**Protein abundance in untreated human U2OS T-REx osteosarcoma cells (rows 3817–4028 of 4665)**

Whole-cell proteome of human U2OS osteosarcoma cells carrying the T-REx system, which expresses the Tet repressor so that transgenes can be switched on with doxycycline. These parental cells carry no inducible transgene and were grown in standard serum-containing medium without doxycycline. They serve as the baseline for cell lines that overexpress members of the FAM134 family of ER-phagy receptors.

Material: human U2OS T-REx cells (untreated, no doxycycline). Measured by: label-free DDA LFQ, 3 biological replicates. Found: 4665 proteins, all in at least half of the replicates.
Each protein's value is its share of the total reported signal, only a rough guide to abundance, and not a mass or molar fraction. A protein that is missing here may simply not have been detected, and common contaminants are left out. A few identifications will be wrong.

| Rank | Gene | Protein id | Name | Share (ppm) |
| --- | --- | --- | --- | --- |
| 3817 | CIAO3 | Q9H6Q4 | Cytosolic iron-sulfur assembly component 3 | 5.8 |
| 3818 | TXNL4B | Q9NX01 | Thioredoxin-like protein 4B | 5.8 |
| 3819 | ATPAF1 | Q5TC12 | ATP synthase mitochondrial F1 complex assembly factor 1 | 5.8 |
| 3820 | TBC1D9B | Q66K14 | TBC1 domain family member 9B | 5.8 |
| 3821 | ABR | Q12979 | Active breakpoint cluster region-related protein | 5.8 |
| 3822 | MAEA | Q7L5Y9 | E3 ubiquitin-protein transferase MAEA | 5.8 |
| 3823 | ARNT | P27540 | Aryl hydrocarbon receptor nuclear translocator | 5.8 |
| 3824 | DOCK1 | Q14185 | Dedicator of cytokinesis protein 1 | 5.8 |
| 3825 | AASS | Q9UDR5 | Alpha-aminoadipic semialdehyde synthase, mitochondrial | 5.8 |
| 3826 | KCTD21 | Q4G0X4 | BTB/POZ domain-containing protein KCTD21 | 5.8 |
| 3827 | SSR3 | Q9UNL2 | Translocon-associated protein subunit gamma | 5.8 |
| 3828 | LGMN | Q99538 | Legumain | 5.8 |
| 3829 | FAM118A | Q9NWS6 | Protein FAM118A | 5.8 |
| 3830 | KICS2 | Q96MD2 | KICSTOR subunit 2 | 5.7 |
| 3831 | COG5 | Q9UP83 | Conserved oligomeric Golgi complex subunit 5 | 5.7 |
| 3832 | GABARAP | O95166 | Gamma-aminobutyric acid receptor-associated protein | 5.7 |
| 3833 | ALG2 | Q9H553 | Alpha-1,3/1,6-mannosyltransferase ALG2 | 5.7 |
| 3834 | OPLAH | O14841 | 5-oxoprolinase | 5.7 |
| 3835 | NDN | Q99608 | Necdin | 5.7 |
| 3836 | ACP2 | P11117 | Lysosomal acid phosphatase | 5.7 |
| 3837 | PDCD4 | Q53EL6 | Programmed cell death protein 4 | 5.7 |
| 3838 | NFYC | Q13952 | Nuclear transcription factor Y subunit gamma | 5.7 |
| 3839 | RUFY3 | Q7L099 | Protein RUFY3 | 5.7 |
| 3840 | NCBP2 | P52298 | Nuclear cap-binding protein subunit 2 | 5.7 |
| 3841 | NSMAF | Q92636 | Protein FAN | 5.7 |
| 3842 | NEIL2 | Q969S2 | Endonuclease 8-like 2 | 5.7 |
| 3843 | QRSL1 | Q9H0R6 | Glutamyl-tRNA(Gln) amidotransferase subunit A, mitochondrial | 5.7 |
| 3844 | CAMSAP2 | Q08AD1 | Calmodulin-regulated spectrin-associated protein 2 | 5.7 |
| 3845 | CEPT1 | Q9Y6K0 | Choline/ethanolaminephosphotransferase 1 | 5.6 |
| 3846 | TAP2 | Q03519 | Antigen peptide transporter 2 | 5.6 |
| 3847 | TMEM11 | P17152 | Transmembrane protein 11, mitochondrial | 5.6 |
| 3848 | SDCBP | O00560 | Syntenin-1 | 5.6 |
| 3849 | ATN1 | P54259 | Atrophin-1 | 5.6 |
| 3850 | TIMP1 | P01033 | Metalloproteinase inhibitor 1 | 5.6 |
| 3851 | TPST2 | O60704 | Protein-tyrosine sulfotransferase 2 | 5.6 |
| 3852 | EMC10 | Q5UCC4 | ER membrane protein complex subunit 10 | 5.6 |
| 3853 | SREK1 | Q8WXA9 | Splicing regulatory glutamine/lysine-rich protein 1 | 5.6 |
| 3854 | SMIM12 | Q96EX1 | Small integral membrane protein 12 | 5.6 |
| 3855 | GPATCH11 | Q8N954 | G patch domain-containing protein 11 | 5.6 |
| 3856 | ALDH1A2 | O94788 | Retinal dehydrogenase 2 | 5.6 |
| 3857 | TRRAP | Q9Y4A5 | Transformation/transcription domain-associated protein | 5.6 |
| 3858 | YOD1 | Q5VVQ6 | Ubiquitin thioesterase OTU1 | 5.6 |
| 3859 | RPL7L1 | Q6DKI1 | Ribosomal protein uL30-like | 5.6 |
| 3860 | STARD4 | Q96DR4 | StAR-related lipid transfer protein 4 | 5.5 |
| 3861 | LUZP1 | Q86V48 | Leucine zipper protein 1 | 5.5 |
| 3862 | CCNDBP1 | O95273 | Cyclin-D1-binding protein 1 | 5.5 |
| 3863 | SFXN4 | Q6P4A7 | Sideroflexin-4 | 5.5 |
| 3864 | RAP2C | Q9Y3L5 | Ras-related protein Rap-2c | 5.5 |
| 3865 | MED29 | Q9NX70 | Mediator of RNA polymerase II transcription subunit 29 | 5.5 |
| 3866 | UNC119B | A6NIH7 | Protein unc-119 homolog B | 5.5 |
| 3867 | CARS2 | Q9HA77 | Probable cysteine--tRNA ligase, mitochondrial | 5.5 |
| 3868 | PTK7 | Q13308 | Inactive tyrosine-protein kinase 7 | 5.5 |
| 3869 | CFAP99 | D6REC4 | Cilia- and flagella-associated protein 99 | 5.5 |
| 3870 | NFIC | P08651 | Nuclear factor 1 C-type | 5.4 |
| 3871 | NEDD4L | Q96PU5 | E3 ubiquitin-protein ligase NEDD4-like | 5.4 |
| 3872 | SIPA1 | Q96FS4 | Signal-induced proliferation-associated protein 1 | 5.4 |
| 3873 | JAK1 | P23458 | Tyrosine-protein kinase JAK1 | 5.4 |
| 3874 | RAD9A | Q99638 | Cell cycle checkpoint control protein RAD9A | 5.4 |
| 3875 | TIMM21 | Q9BVV7 | Mitochondrial import inner membrane translocase subunit Tim21 | 5.4 |
| 3876 | FOXK2 | Q01167 | Forkhead box protein K2 | 5.4 |
| 3877 | TIMM8B | Q9Y5J9 | Mitochondrial import inner membrane translocase subunit Tim8 B | 5.4 |
| 3878 | COX7A2 | P14406 | Cytochrome c oxidase subunit 7A2, mitochondrial | 5.4 |
| 3879 | IRF2BP1 | Q8IU81 | Interferon regulatory factor 2-binding protein 1 | 5.4 |
| 3880 | GPAA1 | O43292 | GPI-anchor transamidase component GPAA1 | 5.4 |
| 3881 | MAVS | Q7Z434 | Mitochondrial antiviral-signaling protein | 5.4 |
| 3882 | RASA4/RASA4B | O43374 | Ras GTPase-activating protein 4 | 5.4 |
| 3883 | DPH1 | Q9BZG8 | 2-(3-amino-3-carboxypropyl)histidine synthase subunit 1 | 5.4 |
| 3884 | DSCC1 | Q9BVC3 | Sister chromatid cohesion protein DCC1 | 5.4 |
| 3885 | PDZD11 | Q5EBL8 | PDZ domain-containing protein 11 | 5.3 |
| 3886 | FRMD8 | Q9BZ67 | FERM domain-containing protein 8 | 5.3 |
| 3887 | PPOX | P50336 | Protoporphyrinogen oxidase | 5.3 |
| 3888 | LRRC8E | Q6NSJ5 | Volume-regulated anion channel subunit LRRC8E | 5.3 |
| 3889 | DPH6 | Q7L8W6 | Diphthine--ammonia ligase | 5.3 |
| 3890 | SAP30 | O75446 | Histone deacetylase complex subunit SAP30 | 5.3 |
| 3891 | PRAF2 | O60831 | PRA1 family protein 2 | 5.3 |
| 3892 | AMIGO2 | Q86SJ2 | Amphoterin-induced protein 2 | 5.3 |
| 3893 | WDR33 | Q9C0J8 | pre-mRNA 3' end processing protein WDR33 | 5.3 |
| 3894 | PPIC | P45877 | Peptidyl-prolyl cis-trans isomerase C | 5.3 |
| 3895 | UBA52 | P62987 | Ubiquitin-ribosomal protein eL40 fusion protein | 5.3 |
| 3896 | ARFIP2 | P53365 | Arfaptin-2 | 5.3 |
| 3897 | PIP4K2B | P78356 | Phosphatidylinositol 5-phosphate 4-kinase type-2 beta | 5.3 |
| 3898 | PMF1 | Q6P1K2 | Polyamine-modulated factor 1 | 5.3 |
| 3899 | PPFIA1/PPFIA2 | Q13136 | Liprin-alpha-1 | 5.3 |
| 3900 | MTHFS | P49914 | 5-formyltetrahydrofolate cyclo-ligase | 5.3 |
| 3901 | CFAP298 | P57076 | Cilia- and flagella-associated protein 298 | 5.3 |
| 3902 | CTCF | P49711 | Transcriptional repressor CTCF | 5.2 |
| 3903 | ENPP4 | Q9Y6X5 | Bis(5'-adenosyl)-triphosphatase ENPP4 | 5.2 |
| 3904 | HAUS6 | Q7Z4H7 | HAUS augmin-like complex subunit 6 | 5.2 |
| 3905 | BCL9L | Q86UU0 | B-cell CLL/lymphoma 9-like protein | 5.2 |
| 3906 | COG2 | Q14746 | Conserved oligomeric Golgi complex subunit 2 | 5.2 |
| 3907 | SKA1 | Q96BD8 | SKA complex subunit 1 | 5.2 |
| 3908 | HSPA12A | O43301 | Heat shock 70 kDa protein 12A | 5.2 |
| 3909 | CISD3 | P0C7P0 | CDGSH iron-sulfur domain-containing protein 3, mitochondrial | 5.2 |
| 3910 | MEA1 | Q16626 | Male-enhanced antigen 1 | 5.2 |
| 3911 | CRACR2A | Q9BSW2 | EF-hand calcium-binding domain-containing protein 4B | 5.2 |
| 3912 | NTAQ1 | Q96HA8 | Protein N-terminal glutamine amidohydrolase | 5.2 |
| 3913 | RABL3 | Q5HYI8 | Rab-like protein 3 | 5.2 |
| 3914 | BCKDK | O14874 | Branched-chain alpha-ketoacid dehydrogenase kinase | 5.2 |
| 3915 | TOPAZ1 | Q8N9V7 | Protein TOPAZ1 | 5.2 |
| 3916 | DAB2 | P98082 | Disabled homolog 2 | 5.2 |
| 3917 | SEC11A | P67812 | Signal peptidase complex catalytic subunit SEC11A | 5.2 |
| 3918 | RBL1 | P28749 | Retinoblastoma-like protein 1 | 5.2 |
| 3919 | CLK3 | P49761 | Dual specificity protein kinase CLK3 | 5.2 |
| 3920 | PTBP3 | O95758 | Polypyrimidine tract-binding protein 3 | 5.1 |
| 3921 | EXOG | Q9Y2C4 | Nuclease EXOG, mitochondrial | 5.1 |
| 3922 | LMAN2L | Q9H0V9 | VIP36-like protein | 5.1 |
| 3923 | MPDU1 | J3KSI4 | Mannose-P-dolichol utilization defect 1 protein | 5.1 |
| 3924 | TRIM65 | Q6PJ69 | E3 ubiquitin-protein ligase TRIM65 | 5.1 |
| 3925 | PAAF1 | Q9BRP4 | Proteasomal ATPase-associated factor 1 | 5.1 |
| 3926 | CD99 | P14209 | CD99 antigen | 5.1 |
| 3927 | STK3 | Q13188 | Serine/threonine-protein kinase 3 | 5.1 |
| 3928 | TAF15 | Q92804 | TATA-binding protein-associated factor 2N | 5.1 |
| 3929 | CHMP1B | Q7LBR1 | Charged multivesicular body protein 1b | 5.1 |
| 3930 | CCDC134 | Q9H6E4 | Coiled-coil domain-containing protein 134 | 5.1 |
| 3931 | UTP3 | Q9NQZ2 | Something about silencing protein 10 | 5.1 |
| 3932 | KNL1 | Q8NG31 | Outer kinetochore KNL1 complex subunit KNL1 | 5.1 |
| 3933 | HELB | Q8NG08 | DNA helicase B | 5.1 |
| 3934 | SLC38A2 | Q96QD8 | Sodium-coupled neutral amino acid symporter 2 | 5.1 |
| 3935 | MRGBP | Q9NV56 | MRG/MORF4L-binding protein | 5.1 |
| 3936 | EPDR1 | Q9UM22 | Mammalian ependymin-related protein 1 | 5.1 |
| 3937 | INTS1 | Q8N201 | Integrator complex subunit 1 | 5.1 |
| 3938 | SRSF4 | Q08170 | Serine/arginine-rich splicing factor 4 | 5.1 |
| 3939 | ERGIC1 | Q969X5 | Endoplasmic reticulum-Golgi intermediate compartment protein 1 | 5.1 |
| 3940 | ANKRD13A | Q8IZ07 | Ankyrin repeat domain-containing protein 13A | 5.1 |
| 3941 | GEMIN2 | O14893 | Gem-associated protein 2 | 5 |
| 3942 | IVNS1ABP | Q9Y6Y0 | Influenza virus NS1A-binding protein | 5 |
| 3943 | PRORP | O15091 | Mitochondrial ribonuclease P catalytic subunit | 5 |
| 3944 | CEBPZOS | A8MTT3 | Protein CEBPZOS | 5 |
| 3945 | R3HCC1 | Q9Y3T6 | R3H and coiled-coil domain-containing protein 1 | 5 |
| 3946 | CXorf38 | Q8TB03 | Uncharacterized protein CXorf38 | 5 |
| 3947 | ARR3 | P36575 | Arrestin-C | 5 |
| 3948 | STK38L | Q9Y2H1 | Serine/threonine-protein kinase 38-like | 5 |
| 3949 | SIRT1 | Q96EB6 | NAD-dependent protein deacetylase sirtuin-1 | 5 |
| 3950 | ERCC2 | P18074 | General transcription and DNA repair factor IIH helicase subunit XPD | 5 |
| 3951 | TRIP12 | Q14669 | E3 ubiquitin-protein ligase TRIP12 | 5 |
| 3952 | RIPK2 | O43353 | Receptor-interacting serine/threonine-protein kinase 2 | 5 |
| 3953 | CBWD3 | Q5JTY2 | COBW domain-containing protein 5 | 5 |
| 3954 | EDRF1 | Q3B7T1 | Erythroid differentiation-related factor 1 | 4.9 |
| 3955 | PLCB2 | Q00722 | 1-phosphatidylinositol 4,5-bisphosphate phosphodiesterase beta-2 | 4.9 |
| 3956 | MRRF | Q96E11 | Ribosome-recycling factor, mitochondrial | 4.9 |
| 3957 | PLEKHO2 | Q8TD55 | Pleckstrin homology domain-containing family O member 2 | 4.9 |
| 3958 | ZNF598 | Q86UK7 | E3 ubiquitin-protein ligase ZNF598 | 4.9 |
| 3959 | CCDC88A | Q3V6T2 | Girdin | 4.9 |
| 3960 | OS9 | Q13438 | Protein OS-9 | 4.9 |
| 3961 | PANK4 | Q9NVE7 | 4'-phosphopantetheine phosphatase | 4.9 |
| 3962 | HSCB | Q8IWL3 | Iron-sulfur cluster co-chaperone protein HscB | 4.9 |
| 3963 | PGM2L1 | Q6PCE3 | Glucose 1,6-bisphosphate synthase | 4.9 |
| 3964 | GM2A | P17900 | Ganglioside GM2 activator | 4.9 |
| 3965 | HDAC3 | O15379 | Histone deacetylase 3 | 4.9 |
| 3966 | TRIP4 | Q15650 | Activating signal cointegrator 1 | 4.9 |
| 3967 | MPP1 | Q00013 | 55 kDa erythrocyte membrane protein | 4.9 |
| 3968 | NDE1/NDEL1 | Q9NXR1 | Nuclear distribution protein nudE homolog 1 | 4.8 |
| 3969 | UBAP1 | Q9NZ09 | Ubiquitin-associated protein 1 | 4.8 |
| 3970 | POLR3F | Q9H1D9 | DNA-directed RNA polymerase III subunit RPC6 | 4.8 |
| 3971 | ATP5MF | P56134 | ATP synthase F(0) complex subunit f, mitochondrial | 4.8 |
| 3972 | EHHADH | Q08426 | Peroxisomal bifunctional enzyme | 4.8 |
| 3973 | RMND5A | Q9H871 | E3 ubiquitin-protein transferase RMND5A | 4.8 |
| 3974 | AARS2 | Q5JTZ9 | Alanine--tRNA ligase, mitochondrial | 4.8 |
| 3975 | FBXL12 | Q9NXK8 | F-box/LRR-repeat protein 12 | 4.8 |
| 3976 | TOMM22 | Q9NS69 | Mitochondrial import receptor subunit TOM22 homolog | 4.8 |
| 3977 | CEP164 | Q9UPV0 | Centrosomal protein of 164 kDa | 4.8 |
| 3978 | TUBGCP6 | Q96RT7 | Gamma-tubulin complex component 6 | 4.8 |
| 3979 | H2BC21/H2BC3/H2BC17/… | Q16778 | Histone H2B type 2-E | 4.8 |
| 3980 | IGF1R | P08069 | Insulin-like growth factor 1 receptor | 4.8 |
| 3981 | RABAC1 | Q9UI14 | Prenylated Rab acceptor protein 1 | 4.7 |
| 3982 | RRAS | P10301 | Ras-related protein R-Ras | 4.7 |
| 3983 | CENPH | Q9H3R5 | Centromere protein H | 4.7 |
| 3984 | AKT2 | P31751 | RAC-beta serine/threonine-protein kinase | 4.7 |
| 3985 | ANKRD40 | Q6AI12 | Ankyrin repeat domain-containing protein 40 | 4.7 |
| 3986 | SYVN1 | Q86TM6 | E3 ubiquitin-protein ligase synoviolin | 4.7 |
| 3987 | ZFYVE1 | Q9HBF4 | Zinc finger FYVE domain-containing protein 1 | 4.7 |
| 3988 | MTMR6 | Q9Y217 | Phosphatidylinositol-3,5-bisphosphate 3-phosphatase MTMR6 | 4.7 |
| 3989 | EMC4 | Q5J8M3 | ER membrane protein complex subunit 4 | 4.7 |
| 3990 | INTS4 | Q96HW7 | Integrator complex subunit 4 | 4.6 |
| 3991 | NSRP1 | Q9H0G5 | Nuclear speckle splicing regulatory protein 1 | 4.6 |
| 3992 | ZMAT2 | Q96NC0 | Zinc finger matrin-type protein 2 | 4.6 |
| 3993 | SRPK2 | P78362 | SRSF protein kinase 2 | 4.6 |
| 3994 | EPB41L5 | Q9HCM4 | Band 4.1-like protein 5 | 4.6 |
| 3995 | ACSS2 | Q9NR19 | Acetyl-coenzyme A synthetase, cytoplasmic | 4.6 |
| 3996 | AGFG2 | O95081 | Arf-GAP domain and FG repeat-containing protein 2 | 4.6 |
| 3997 | PPP3CB | P16298 | Serine/threonine-protein phosphatase 2B catalytic subunit beta isoform | 4.6 |
| 3998 | POMP | Q9Y244 | Proteasome maturation protein | 4.6 |
| 3999 | MCRIP2 | Q9BUT9 | MAPK regulated corepressor interacting protein 2 | 4.6 |
| 4000 | HECTD3 | Q5T447 | E3 ubiquitin-protein ligase HECTD3 | 4.6 |
| 4001 | AGA | P20933 | N(4)-(beta-N-acetylglucosaminyl)-L-asparaginase | 4.6 |
| 4002 | PIAS4 | Q8N2W9 | E3 SUMO-protein ligase PIAS4 | 4.6 |
| 4003 | WWP2 | O00308 | NEDD4-like E3 ubiquitin-protein ligase WWP2 | 4.6 |
| 4004 | MED23 | Q9ULK4 | Mediator of RNA polymerase II transcription subunit 23 | 4.6 |
| 4005 | FAM20B | O75063 | Glycosaminoglycan xylosylkinase | 4.6 |
| 4006 | CEMIP2 | Q9UHN6 | Cell surface hyaluronidase CEMIP2 | 4.6 |
| 4007 | PCCB | P05166 | Propionyl-CoA carboxylase beta chain, mitochondrial | 4.6 |
| 4008 | PROSER2 | Q86WR7 | Proline and serine-rich protein 2 | 4.6 |
| 4009 | ATP6AP1 | Q15904 | V-type proton ATPase subunit S1 | 4.6 |
| 4010 | CLP1 | Q92989 | Polyribonucleotide 5'-hydroxyl-kinase Clp1 | 4.6 |
| 4011 | OTUD7B | Q6GQQ9 | OTU domain-containing protein 7B | 4.5 |
| 4012 | MYL1/MYL3 | P05976 | Myosin light chain 1/3, skeletal muscle isoform | 4.5 |
| 4013 | DSP | P15924 | Desmoplakin | 4.5 |
| 4014 | WDR73 | Q6P4I2 | Integrator complex assembly factor WDR73 | 4.5 |
| 4015 | CERT1 | Q9Y5P4 | Ceramide transfer protein | 4.5 |
| 4016 | FAS | P25445 | Tumor necrosis factor receptor superfamily member 6 | 4.5 |
| 4017 | ITPRIP | Q8IWB1 | Inositol 1,4,5-trisphosphate receptor-interacting protein | 4.5 |
| 4018 | MLLT1 | Q03111 | Protein ENL | 4.5 |
| 4019 | ZC3H18 | Q86VM9 | Zinc finger CCCH domain-containing protein 18 | 4.5 |
| 4020 | MRM3 | Q9HC36 | rRNA methyltransferase 3, mitochondrial | 4.5 |
| 4021 | STOM | P27105 | Stomatin | 4.5 |
| 4022 | CRADD | P78560 | Death domain-containing protein CRADD | 4.5 |
| 4023 | CPD | O75976 | Carboxypeptidase D | 4.5 |
| 4024 | LEMD3 | Q9Y2U8 | Inner nuclear membrane protein Man1 | 4.5 |
| 4025 | RPP25L | Q8N5L8 | Ribonuclease P protein subunit p25-like protein | 4.5 |
| 4026 | DNASE2 | O00115 | Deoxyribonuclease-2-alpha | 4.5 |
| 4027 | FAM83G | A6ND36 | Protein FAM83G | 4.5 |
| 4028 | CD2BP2 | O95400 | CD2 antigen cytoplasmic tail-binding protein 2 | 4.4 |